**Whole-cell proteome of human U2-OS osteosarcoma cells treated with DMSO or Sulfopin (1 to 291 of 3792)**

U2-OS cells are a human osteosarcoma line. Here they were engineered with the Flp-In T-REx system to carry a tetracycline-inducible CK2α (casein kinase 2 catalytic subunit) gene. SILAC-labelled cells were treated for 72 h with DMSO or with 10 µM Sulfopin, a selective covalent inhibitor of the phospho-Ser/Thr-Pro isomerase Pin1. Light and heavy lysates were mixed 1:1, so this list describes both conditions together.

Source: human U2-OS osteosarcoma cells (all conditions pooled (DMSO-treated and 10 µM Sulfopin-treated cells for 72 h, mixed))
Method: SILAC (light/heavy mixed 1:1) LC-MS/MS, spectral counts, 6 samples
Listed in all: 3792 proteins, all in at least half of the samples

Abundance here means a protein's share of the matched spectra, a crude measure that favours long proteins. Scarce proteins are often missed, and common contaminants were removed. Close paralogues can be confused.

ACTB/POTEKP (Actin, cytoplasmic 1): 14000 ppm; AHNAK (Neuroblast differentiation-associated protein AHNAK): 7500 ppm; TUBA1B/TUBA4B (Tubulin alpha-1B chain): 7100 ppm; HSP90AB1/HSP90AB3P (Heat shock protein HSP 90-beta): 7000 ppm; TUBB4B (Tubulin beta-4B chain): 6500 ppm; EEF1A1/EEF1A1P5 (Elongation factor 1-alpha 1): 6400 ppm; ENO1 (Alpha-enolase): 6400 ppm; PKM/PKLR (Pyruvate kinase PKM): 5900 ppm; FLNA (Filamin-A): 5700 ppm; HSPA8/HSPA2 (Heat shock cognate 71 kDa protein): 5200 ppm; FASN (Fatty acid synthase): 5200 ppm; CLTC (Clathrin heavy chain 1): 5000 ppm; HSPD1 (60 kDa heat shock protein, mitochondrial): 4600 ppm; EEF2 (Elongation factor 2): 4300 ppm; PRKDC (DNA-dependent protein kinase catalytic subunit): 4200 ppm; TLN1 (Talin-1): 3700 ppm; ANXA2P2/ANXA2 (Putative annexin A2-like protein): 3700 ppm; ACTN4/SPTBN4 (Alpha-actinin-4): 3400 ppm; VCP (Transitional endoplasmic reticulum ATPase): 3300 ppm; HSP90AA1/HSP90AA2P/HSP90AA5P (Heat shock protein HSP 90-alpha): 3200 ppm; LDHB/LDHC/LDHAL6A (L-lactate dehydrogenase B chain): 3000 ppm; HNRNPA2B1 (Heterogeneous nuclear ribonucleoproteins A2/B1): 2800 ppm; FLNB (Filamin-B): 2800 ppm; DYNC1H1 (Cytoplasmic dynein 1 heavy chain 1): 2700 ppm.
HSPA4 (Heat shock 70 kDa protein 4): 2700 ppm; TPI1 (Triosephosphate isomerase): 2600 ppm; HSPA9 (Stress-70 protein, mitochondrial): 2600 ppm; GSTP1 (Glutathione S-transferase P): 2500 ppm; MSN (Moesin): 2400 ppm; ACTN1 (Alpha-actinin-1): 2400 ppm; UBA1 (Ubiquitin-like modifier-activating enzyme 1): 2400 ppm; HSPB1 (Heat shock protein beta-1): 2300 ppm; ATP5F1B (ATP synthase F(1) complex subunit beta, mitochondrial): 2300 ppm; H2BK1/H2BC12/H2BC12L/… (Histone H2B type 2-K1): 2300 ppm; LGALS1 (Galectin-1): 2300 ppm; HNRNPK (Heterogeneous nuclear ribonucleoprotein K): 2300 ppm; KRT8/KRT7/KRT3/… (Keratin, type II cytoskeletal 8): 2300 ppm; PGK1/PGK2 (Phosphoglycerate kinase 1): 2200 ppm; LRPPRC/PNPLA8 (Leucine-rich PPR motif-containing protein, mitochondrial): 2200 ppm; H4C1 (Histone H4): 2200 ppm; ALDOA (Fructose-bisphosphate aldolase A): 2100 ppm; CCT2 (T-complex protein 1 subunit beta): 2100 ppm; DHX9 (ATP-dependent RNA helicase A): 2100 ppm; MTHFD1 (C-1-tetrahydrofolate synthase, cytoplasmic): 2100 ppm; SPTAN1 (Spectrin alpha chain, non-erythrocytic 1): 2100 ppm; KPNB1 (Importin subunit beta-1): 2100 ppm; HSPA5 (Endoplasmic reticulum chaperone BiP): 2000 ppm; EPRS1 (Bifunctional glutamate/proline--tRNA ligase): 2000 ppm.
YWHAE (14-3-3 protein epsilon): 2000 ppm; HSPA1A/HSPA1B (Heat shock 70 kDa protein 1A): 2000 ppm; GCN1 (Stalled ribosome sensor GCN1): 1900 ppm; HNRNPA1/HNRNPA1L2 (Heterogeneous nuclear ribonucleoprotein A1): 1900 ppm; TCP1 (T-complex protein 1 subunit alpha): 1900 ppm; CSE1L (Exportin-2): 1900 ppm; KRT18/KRT35 (Keratin, type I cytoskeletal 18): 1900 ppm; HSPH1 (Heat shock protein 105 kDa): 1900 ppm; LDHA (L-lactate dehydrogenase A chain): 1900 ppm; FKBP4 (Peptidyl-prolyl cis-trans isomerase FKBP4): 1900 ppm; CCT8 (T-complex protein 1 subunit theta): 1900 ppm; LMNA (Prelamin-A/C): 1800 ppm; GDI2 (Rab GDP dissociation inhibitor beta): 1800 ppm; TKT (Transketolase): 1800 ppm; CCT5 (T-complex protein 1 subunit epsilon): 1800 ppm; TOP2A (DNA topoisomerase 2-alpha): 1800 ppm; HNRNPM (Heterogeneous nuclear ribonucleoprotein M): 1800 ppm; HNRNPU (Heterogeneous nuclear ribonucleoprotein U): 1700 ppm; CCT3 (T-complex protein 1 subunit gamma): 1700 ppm; EEF1G (Elongation factor 1-gamma): 1700 ppm; ATP5F1A (ATP synthase F(1) complex subunit alpha, mitochondrial): 1700 ppm; NONO (Non-POU domain-containing octamer-binding protein): 1700 ppm; PRPF8 (Pre-mRNA-processing-splicing factor 8): 1700 ppm; PDIA3 (Protein disulfide-isomerase A3): 1700 ppm.
EIF4A1 (Eukaryotic initiation factor 4A-I): 1700 ppm; PTBP1 (Polypyrimidine tract-binding protein 1): 1700 ppm; PRDX1 (Peroxiredoxin-1): 1700 ppm; HSP90B1/HSP90B2P (Endoplasmin): 1700 ppm; CALR (Calreticulin): 1600 ppm; MAP4 (Microtubule-associated protein 4): 1600 ppm; CCT4 (T-complex protein 1 subunit delta): 1600 ppm; ANXA1 (Annexin A1): 1600 ppm; VCL (Vinculin): 1600 ppm; CFL1 (Cofilin-1): 1600 ppm; SNRNP200 (U5 small nuclear ribonucleoprotein 200 kDa helicase): 1600 ppm; ACLY (ATP-citrate synthase): 1600 ppm; LMNB1 (Lamin-B1): 1600 ppm; TARS3/TARS1 (Threonine--tRNA ligase 2, cytoplasmic): 1600 ppm; EIF3B (Eukaryotic translation initiation factor 3 subunit B): 1500 ppm; PABPC1/PABPC1L/PABPC5/… (Polyadenylate-binding protein 1): 1500 ppm; CCT7 (T-complex protein 1 subunit eta): 1500 ppm; DDX5 (Probable ATP-dependent RNA helicase DDX5): 1500 ppm; XRCC6 (X-ray repair cross-complementing protein 6): 1500 ppm; IQGAP1 (Ras GTPase-activating-like protein IQGAP1): 1500 ppm; STIP1 (Stress-induced-phosphoprotein 1): 1500 ppm; NPM1 (Nucleophosmin): 1500 ppm; PFN1 (Profilin-1): 1500 ppm; PAICS (Bifunctional phosphoribosylaminoimidazole carboxylase/phosphoribosylaminoimidazole succinocarboxamide synthetase): 1500 ppm.
G6PD (Glucose-6-phosphate 1-dehydrogenase): 1500 ppm; VDAC1 (Non-selective voltage-gated ion channel VDAC1): 1500 ppm; HNRNPR (Heterogeneous nuclear ribonucleoprotein R): 1500 ppm; IMPDH2 (Inosine-5'-monophosphate dehydrogenase 2): 1500 ppm; ANXA5 (Annexin A5): 1500 ppm; PSMD2 (26S proteasome non-ATPase regulatory subunit 2): 1500 ppm; PARP1 (Poly [ADP-ribose] polymerase 1): 1500 ppm; RPS3 (Small ribosomal subunit protein uS3): 1400 ppm; KPNA2 (Importin subunit alpha-1): 1400 ppm; MDH2 (Malate dehydrogenase, mitochondrial): 1400 ppm; EIF3A (Eukaryotic translation initiation factor 3 subunit A): 1400 ppm; RPL4 (Large ribosomal subunit protein uL4): 1400 ppm; ILF3 (Interleukin enhancer-binding factor 3): 1400 ppm; SFPQ (Splicing factor, proline- and glutamine-rich): 1400 ppm; MATR3 (Matrin-3): 1400 ppm; PA2G4 (Proliferation-associated protein 2G4): 1400 ppm; HADHA (Trifunctional enzyme subunit alpha, mitochondrial): 1400 ppm; SF3B1 (Splicing factor 3B subunit 1): 1400 ppm; NES (Nestin): 1400 ppm; DNM1L (Dynamin-1-like protein): 1300 ppm; IPO5 (Importin-5): 1300 ppm; ATIC (Bifunctional purine biosynthesis protein ATIC): 1300 ppm; RACK1 (Small ribosomal subunit protein RACK1): 1300 ppm; NASP (Nuclear autoantigenic sperm protein): 1300 ppm.
IARS1 (Isoleucine--tRNA ligase, cytoplasmic): 1300 ppm; NCL (Nucleolin): 1300 ppm; ANXA6 (Annexin A6): 1300 ppm; XPO1 (Exportin-1): 1300 ppm; DHRS2 (Dehydrogenase/reductase SDR family member 2, mitochondrial): 1300 ppm; G3BP1 (Ras GTPase-activating protein-binding protein 1): 1300 ppm; YWHAZ (14-3-3 protein zeta/delta): 1300 ppm; SF3B3 (Splicing factor 3B subunit 3): 1300 ppm; CCT6A (T-complex protein 1 subunit zeta): 1300 ppm; USP5/USP13 (Ubiquitin carboxyl-terminal hydrolase 5): 1200 ppm; EEF1D (Elongation factor 1-delta): 1200 ppm; PGAM2/PGAM1/PGAM4 (Phosphoglycerate mutase 2): 1200 ppm; EIF4G1 (Eukaryotic translation initiation factor 4 gamma 1): 1200 ppm; DDX21 (Nucleolar RNA helicase 2): 1200 ppm; TRIM28 (Transcription intermediary factor 1-beta): 1200 ppm; P4HB (Protein disulfide-isomerase): 1200 ppm; HNRNPF (Heterogeneous nuclear ribonucleoprotein F): 1200 ppm; GANAB (Neutral alpha-glucosidase AB): 1200 ppm; FSCN1 (Fascin): 1200 ppm; TUBB6 (Tubulin beta-6 chain): 1200 ppm; CLIC1 (Chloride intracellular channel protein 1): 1200 ppm; RPSA (Small ribosomal subunit protein uS2): 1200 ppm; GARS1 (Glycine--tRNA ligase): 1200 ppm; CAD/CPS1 (Multifunctional protein CAD): 1200 ppm.
EZR (Ezrin): 1100 ppm; GPI/SIX5 (Glucose-6-phosphate isomerase): 1100 ppm; PSMD1 (26S proteasome non-ATPase regulatory subunit 1): 1100 ppm; PDCD6IP (Programmed cell death 6-interacting protein): 1100 ppm; RPS27A (Ubiquitin-ribosomal protein eS31 fusion protein): 1100 ppm; NME1 (Nucleoside diphosphate kinase A): 1100 ppm; XRCC5 (X-ray repair cross-complementing protein 5): 1100 ppm; ATP1A1/ATP1A3/ATP4A/… (Sodium/potassium-transporting ATPase subunit alpha-1): 1100 ppm; TXNRD1 (Thioredoxin reductase 1, cytoplasmic): 1100 ppm; MCM3 (DNA replication licensing factor MCM3): 1100 ppm; DPYSL2 (Dihydropyrimidinase-related protein 2): 1100 ppm; DDX39B (Spliceosome RNA helicase DDX39B): 1100 ppm; AHCY (Adenosylhomocysteinase): 1100 ppm; EFTUD2 (116 kDa U5 small nuclear ribonucleoprotein component): 1100 ppm; RAN (GTP-binding nuclear protein Ran): 1100 ppm; GMPS (GMP synthase [glutamine-hydrolyzing]): 1100 ppm; RPL5 (Large ribosomal subunit protein uL18): 1100 ppm; QARS1 (Glutamine--tRNA ligase): 1100 ppm; HNRNPL (Heterogeneous nuclear ribonucleoprotein L): 1100 ppm; IPO7 (Importin-7): 1100 ppm; SLC25A5/SLC25A31 (ADP/ATP translocase 2): 1100 ppm; EIF2S1 (Eukaryotic translation initiation factor 2 subunit 1): 1100 ppm; HNRNPA3 (Heterogeneous nuclear ribonucleoprotein A3): 1100 ppm; TUBB8B/TUBB (Tubulin beta 8B): 1100 ppm.
GART (Trifunctional purine biosynthetic protein adenosine-3): 1100 ppm; CAP1 (Adenylyl cyclase-associated protein 1): 1100 ppm; DDB1 (DNA damage-binding protein 1): 1000 ppm; AARS1 (Alanine--tRNA ligase, cytoplasmic): 1000 ppm; PPA1 (Inorganic pyrophosphatase): 1000 ppm; RPLP0/RPLP0P6 (Large ribosomal subunit protein uL10): 1000 ppm; SND1 (Staphylococcal nuclease domain-containing protein 1): 1000 ppm; PPP2R1A (Serine/threonine-protein phosphatase 2A 65 kDa regulatory subunit A alpha isoform): 1000 ppm; RPN1 (Dolichyl-diphosphooligosaccharide--protein glycosyltransferase subunit 1): 1000 ppm; LARS1 (Leucine--tRNA ligase, cytoplasmic): 1000 ppm; CHD4 (Chromodomain-helicase-DNA-binding protein 4): 1000 ppm; TEX15/HYOU1 (Testis-expressed protein 15): 1000 ppm; TNPO1 (Transportin-1): 1000 ppm; VARS1 (Valine--tRNA ligase): 1000 ppm; PCBP4/PCBP2 (Poly(rC)-binding protein 4): 1000 ppm; PGD (6-phosphogluconate dehydrogenase, decarboxylating): 1000 ppm; RPS4Y1/RPS4X/RPS4Y2 (Small ribosomal subunit protein eS4, Y isoform 1): 1000 ppm; RPS2 (Small ribosomal subunit protein uS5): 990 ppm; HMGCS2/HMGCS1 (Hydroxymethylglutaryl-CoA synthase, mitochondrial): 990 ppm; COPA (Coatomer subunit alpha): 990 ppm; MAGEB16/MAGEB17/MAGEB3/… (Melanoma-associated antigen B16): 990 ppm; YARS1 (Tyrosine--tRNA ligase, cytoplasmic): 990 ppm; MCM7 (DNA replication licensing factor MCM7): 980 ppm; EIF4G2 (Eukaryotic translation initiation factor 4 gamma 2): 980 ppm.
SLC3A2 (Amino acid transporter heavy chain SLC3A2): 980 ppm; NPEPPSL1/NPEPPS (Puromycin-sensitive aminopeptidase-like protein): 970 ppm; DARS1 (Aspartate--tRNA ligase, cytoplasmic): 970 ppm; PPIB (Peptidyl-prolyl cis-trans isomerase B): 960 ppm; EIF5A/EIF5AL1/EIF5A2 (Eukaryotic translation initiation factor 5A-1): 950 ppm; RUVBL1 (RuvB-like 1): 950 ppm; RPS8 (Small ribosomal subunit protein eS8): 950 ppm; H2AC4/H2AC11/H2AC7/… (Histone H2A type 1-B/E): 950 ppm; PHGDH (D-3-phosphoglycerate dehydrogenase): 950 ppm; RPL6 (Large ribosomal subunit protein eL6): 940 ppm; RPL3 (Large ribosomal subunit protein uL3): 940 ppm; RARS1 (Arginine--tRNA ligase, cytoplasmic): 930 ppm; SSB (Lupus La protein): 920 ppm; DDX1 (ATP-dependent RNA helicase DDX1): 910 ppm; SRSF1 (Serine/arginine-rich splicing factor 1): 910 ppm; CKAP5 (Cytoskeleton-associated protein 5): 910 ppm; PDIA6 (Protein disulfide-isomerase A6): 910 ppm; SFN (14-3-3 protein sigma): 910 ppm; PHB1 (Prohibitin 1): 900 ppm; CTPS1 (CTP synthase 1): 900 ppm; MARS1 (Methionine--tRNA ligase, cytoplasmic): 900 ppm; HNRNPCL2/HNRNPCL3/HNRNPCL1/… (Heterogeneous nuclear ribonucleoprotein C-like 2): 890 ppm; HUWE1 (E3 ubiquitin-protein ligase HUWE1): 880 ppm; KARS1 (Lysine--tRNA ligase): 880 ppm.
GOT1 (Aspartate aminotransferase, cytoplasmic): 880 ppm; RANGAP1 (Ran GTPase-activating protein 1): 870 ppm; RPL7 (Large ribosomal subunit protein uL30): 870 ppm; RECQL (ATP-dependent DNA helicase Q1): 870 ppm; PPP1CA (Serine/threonine-protein phosphatase PP1-alpha catalytic subunit): 870 ppm; HNRNPH1 (Heterogeneous nuclear ribonucleoprotein H): 870 ppm; MKI67 (Proliferation marker protein Ki-67): 870 ppm; NAP1L1 (Nucleosome assembly protein 1-like 1): 870 ppm; KIF5C/KIF5B/KIF5A (Kinesin heavy chain isoform 5C): 860 ppm; RPL7A (Large ribosomal subunit protein eL8): 860 ppm; EIF4A3 (Eukaryotic initiation factor 4A-III): 860 ppm; FUBP1 (Far upstream element-binding protein 1): 860 ppm; CLIC4 (Chloride intracellular channel protein 4): 850 ppm; GOT2 (Aspartate aminotransferase, mitochondrial): 850 ppm; MCM2 (DNA replication licensing factor MCM2): 850 ppm; MYH10 (Myosin-10): 850 ppm; SEPTIN9 (Septin-9): 850 ppm; RTCB (RNA-splicing ligase RtcB homolog): 840 ppm; AP2B1 (AP-2 complex subunit beta): 840 ppm; KTN1 (Kinectin): 840 ppm; TAGLN2/TAGLN3 (Transgelin-2): 830 ppm; ACO2 (Aconitate hydratase, mitochondrial): 830 ppm; NUMA1 (Nuclear mitotic apparatus protein 1): 830 ppm; MCM4/MCM8 (DNA replication licensing factor MCM4): 830 ppm.
MCM5 (DNA replication licensing factor MCM5): 820 ppm; PHB2 (Prohibitin-2): 820 ppm; CAPN2 (Calpain-2 catalytic subunit): 820 ppm; H1-4/H1-3/H1-6 (Histone H1.4): 810 ppm; CNDP2 (Cytosolic non-specific dipeptidase): 810 ppm; RPS3A (Small ribosomal subunit protein eS1): 810 ppm; MDH1 (Malate dehydrogenase, cytoplasmic): 810 ppm; PCBP1 (Poly(rC)-binding protein 1): 800 ppm; TPR (Nucleoprotein TPR): 800 ppm; PLS3 (Plastin-3): 800 ppm; EIF2S3/EIF2S3B (Eukaryotic translation initiation factor 2 subunit 3): 800 ppm; HNRNPD (Heterogeneous nuclear ribonucleoprotein D0): 790 ppm; OLA1 (Obg-like ATPase 1): 790 ppm; SF3B2 (Splicing factor 3B subunit 2): 790 ppm; YWHAQ (14-3-3 protein theta): 790 ppm; EIF3CL/EIF3C (Eukaryotic translation initiation factor 3 subunit C-like protein): 780 ppm; TFRC (Transferrin receptor protein 1): 780 ppm; CANX (Calnexin): 780 ppm; SUPT16H (FACT complex subunit SPT16): 770 ppm; RCC2 (Protein RCC2): 770 ppm; MSH6 (DNA mismatch repair protein Msh6): 770 ppm; GFPT2/GFPT1 (Glutamine--fructose-6-phosphate aminotransferase [isomerizing] 2): 760 ppm; FABP5P3/FABP5 (Putative fatty acid-binding protein 5-like protein 3): 760 ppm; PSMC3 (26S proteasome regulatory subunit 6A): 760 ppm.
SF3A1 (Splicing factor 3A subunit 1): 760 ppm; DHX15 (ATP-dependent RNA helicase DHX15): 750 ppm; SYNCRIP (Heterogeneous nuclear ribonucleoprotein Q): 750 ppm; TUFM (Elongation factor Tu, mitochondrial): 740 ppm; PFKP (ATP-dependent 6-phosphofructokinase, platelet type): 740 ppm; CHORDC1 (Cysteine and histidine-rich domain-containing protein 1): 740 ppm; GNAT3/GNAI2/GNAT1/… (Guanine nucleotide-binding protein G(t) subunit alpha-3): 740 ppm; CS (Citrate synthase, mitochondrial): 740 ppm; UQCRC1 (Cytochrome b-c1 complex subunit 1, mitochondrial): 740 ppm; ITGB1 (Integrin beta-1): 730 ppm; HK1/HKDC1 (Hexokinase-1): 730 ppm; PLIN3 (Perilipin-3): 730 ppm; RPL10A (Large ribosomal subunit protein uL1): 730 ppm; IPO4 (Importin-4): 720 ppm; PNP (Purine nucleoside phosphorylase): 720 ppm; RPN2 (Dolichyl-diphosphooligosaccharide--protein glycosyltransferase subunit 2): 720 ppm; VDAC2 (Non-selective voltage-gated ion channel VDAC2): 720 ppm; PSMC6 (26S proteasome regulatory subunit 10B): 720 ppm; PUF60 (Poly(U)-binding-splicing factor PUF60): 720 ppm; ERP29 (Endoplasmic reticulum resident protein 29): 720 ppm; EIF3L (Eukaryotic translation initiation factor 3 subunit L): 710 ppm; MCM6 (DNA replication licensing factor MCM6): 710 ppm; APEX1 (DNA repair nuclease/redox regulator APEX1): 710 ppm; PSMC5 (26S proteasome regulatory subunit 8): 710 ppm.
YBX1/YBX2 (Y-box-binding protein 1): 710 ppm; RNH1 (Ribonuclease inhibitor): 710 ppm; PRPF19 (Pre-mRNA-processing factor 19): 710 ppm.

The top of the list is typical of cultured cells: glycolytic enzymes (enolase, pyruvate kinase, triosephosphate isomerase, aldolase), actin, tubulins, translation elongation factors and HSP70/HSP90 chaperones. Very large cytoskeletal proteins such as AHNAK and the filamins rank high, partly because spectral counts favour long proteins with many peptides. Values are each protein's share of all spectra, not absolute amounts. Some rows name a pseudogene product first, such as annexin A2-like ANXA2P2, but its peptides are shared and most likely come from ANXA2.